# PRPL11 (Plastid ribosomal protein L11), Chlamydomonas reinhardtii

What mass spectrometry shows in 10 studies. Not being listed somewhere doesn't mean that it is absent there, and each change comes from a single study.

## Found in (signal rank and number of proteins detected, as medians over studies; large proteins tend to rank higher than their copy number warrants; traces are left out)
- cultured cells: rank 340 of 1900 (9 studies, middle half 280 to 780)

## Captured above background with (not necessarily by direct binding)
- HA-tagged uL5 pull-down (chloramphenicol) vs untagged control pull-down — anti-HA pull-downs from Chlamydomonas reinhardtii cells — 14x (n=3)
- HA-tagged uS3 pull-down (chloramphenicol) vs wild-type untagged control pull-down — anti-HA pull-downs from Chlamydomonas reinhardtii cells — 28x (n=3)